## Scp2, Sterol carrier protein 2, Rattus norvegicus

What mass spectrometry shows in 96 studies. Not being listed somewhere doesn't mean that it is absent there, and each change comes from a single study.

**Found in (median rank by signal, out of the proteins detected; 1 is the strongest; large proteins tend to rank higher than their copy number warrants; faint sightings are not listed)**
• neurointermediate lobe of pituitary | rank 170 of 7400 (2 studies, 170 to 180)
• Sertoli cells | rank 140 of 4400 (1 study)
• liver | rank 120 of 3000 (14 studies, middle half 80 to 140)
• primary hepatocytes | rank 120 of 2200 (1 study)
• liver microtissues | rank 100 of 880 (1 study)
• atrial cardiomyocytes | rank 280 of 4400 (1 study)
• lateral septum | rank 260 of 3800 (1 study)
• kidney | rank 340 of 4000 (6 studies, 230 to 780)
• lung | rank 440 of 5100 (3 studies, 370 to 800)
• bone marrow mesenchymal stromal cells | rank 560 of 7300 (1 study)
• cerebellum molecular layer | rank 480 of 5100 (1 study)
• kidney tubules | rank 540 of 5900 (1 study)
• INS-1 832/13 cells | rank 400 of 3200 (1 study)
• cerebellar white matter | rank 540 of 4900 (1 study)
• spleen | rank 410 of 2600 (1 study)
• heart ventricle | rank 400 of 2100 (1 study)
• testis | rank 490 of 3000 (4 studies, 370 to 1300)
• submandibular gland | rank 640 of 4700 (1 study)
• prostate | rank 590 of 3900 (1 study)
• heart | rank 460 of 2100 (13 studies, middle half 410 to 540)
• spinal cord | rank 760 of 5500 (4 studies, 390 to 1200)
• NR8383 cells | rank 830 of 6000 (1 study)
• visual cortex | rank 480 of 1900 (1 study)
• cardiomyocytes | rank 650 of 3500 (4 studies, 230 to 1200)
• glomerulus | rank 890 of 6200 (1 study)
• INS-1 cells | rank 810 of 5000 (1 study)
• brain | rank 650 of 3200 (9 studies, middle half 560 to 1200)
• spinal dorsal horn | rank 480 of 1700 (1 study)
• trigeminal ganglion | rank 800 of 4800 (1 study)
• frontal cortex | rank 940 of 5800 (2 studies, 590 to 1300)
• hippocampus | rank 870 of 4600 (8 studies, middle half 690 to 1100)
• oligodendrocyte precursor cells | rank 770 of 3400 (1 study)
• INS-1E cells | rank 1100 of 6300 (2 studies, 930 to 1200)
• right ventricle | rank 440 of 1000 (1 study)
• R28 cells | rank 900 of 4200 (1 study)
• medial amygdala | rank 940 of 4500 (1 study)
• medial prefrontal cortex | rank 940 of 4500 (1 study)
• cultured neuronal cells | rank 1100 of 6300 (1 study)
• cortical neurons | rank 840 of 3300 (2 studies, 650 to 1000)
• heart left ventricle | rank 920 of 3300 (4 studies, 400 to 1300)
• primitive heart tube | rank 1500 of 7100 (1 study)
• heart primordium | rank 1500 of 7200 (1 study)
• neocortex | rank 1100 of 3300 (1 study)
• nucleus accumbens | rank 1600 of 5900 (2 studies, 810 to 2300)
• muscle | rank 780 of 1400 (1 study)
• colon | rank 880 of 1800 (1 study)
• ovary | rank 1000 of 2400 (1 study)
• astrocytes | rank 1300 of 3700 (1 study)
• spermatocytes | rank 1500 of 4300 (1 study)
• thymus | rank 1400 of 3800 (1 study)
• skeletal muscle | rank 1200 of 2600 (2 studies, 750 to 1600)
• cardiomyocyte-neuron co-culture | rank 1200 of 2500 (1 study)
• spermatids | rank 1900 of 4200 (1 study)
• PC12 cells | rank 1900 of 3700 (2 studies, 1800 to 2000)
• cardiac fibroblasts | rank 1700 of 2800 (1 study)

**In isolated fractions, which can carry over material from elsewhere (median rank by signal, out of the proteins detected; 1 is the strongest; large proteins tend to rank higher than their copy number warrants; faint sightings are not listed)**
• cardiomyocytes, membranes and myofilaments | rank 85 of 1500 (1 study)
• right ventricle, mitochondria | rank 190 of 2500 (1 study)
• primary hepatocytes, culture medium | rank 130 of 720 (1 study)
• hippocampus, synaptoneurosomes | rank 330 of 3800 (1 study)
• liver, microsomes | rank 490 of 5400 (1 study)
• INS-1E cells, membranes | rank 670 of 9300 (1 study)
• frontal cortex, synaptosomes | rank 610 of 6700 (1 study)

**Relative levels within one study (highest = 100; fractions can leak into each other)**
• liver 100, kidney 16, heart 10, lung 9, down to skeletal muscle 3
• kidney 100, lung 74, testis 40, skeletal muscle 26
• liver 100, kidney 24, testis 16, brain 14
• fractions of INS-1E cells: membranes 100, whole 57, nucleus 15, cytoplasm 2

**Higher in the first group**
• 3 days of differentiation vs undifferentiated myoblasts, in membrane-enriched fraction of rat L6 myoblast cell line differentiated into myotubes: 1.5× (n=3)
• 7-day myotubes vs undifferentiated myoblasts, in membrane-enriched fraction of rat L6 myoblast cell line differentiated into myotubes: 2.4× (n=3)
• low-dose disulfiram vs control diet, in liver of adult male Sprague-Dawley rats fed a standard diet: 1.5× (n=8)
• high-dose disulfiram vs control diet, in liver of adult male Sprague-Dawley rats fed a standard diet: 1.8× (n=8)

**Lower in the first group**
• doxorubicin vs saline, in hearts of young Sprague-Dawley rats, males and females pooled: 1.8× (n=6)
• Rbm20 knockout vs wild type, in ventricular heart tissue of 3-week-old rats: 1.6× (n=8)
• Tbx18 transduction vs GFP transduction, in neonatal rat ventricular myocytes in culture: 1.4× (n=5)

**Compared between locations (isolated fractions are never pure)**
• brain vs liver, in Rattus norvegicus: 7.1× lower (n=3)
• cardiac fibroblasts vs cardiomyocytes, in Rattus norvegicus: 2.2× lower (n=3)
• cytoplasm vs total lysate, in Rattus norvegicus INS-1E cells: 40× lower (n=3)
• nucleus vs total lysate, in Rattus norvegicus INS-1E cells: 4.1× lower (n=3)
• kidney vs lung, in Rattus norvegicus: 2× higher (n=8, technical repeats)
• kidney vs liver, in Rattus norvegicus: 4.5× lower (n=3)
• tubules vs glomeruli, after ex vivo perifusion, in Rattus norvegicus: 2.6× higher (n=3)
• liver vs brain, in Rattus norvegicus: 14× higher (n=8, technical repeats)
• skeletal muscle vs liver, both fresh frozen, in Rattus norvegicus: 35× lower (n=4)
• skeletal muscle vs heart, in Rattus norvegicus: 2.6× lower (n=8, technical repeats)
• leg muscle vs kidney, in Rattus norvegicus: 3.5× lower (n=4)
• testis vs liver, both fresh frozen, in Rattus norvegicus: 11× lower (n=4)
• testis vs kidney, in Rattus norvegicus: 2.4× lower (n=4)
• testis vs liver, in Rattus norvegicus: 5.8× lower (n=3)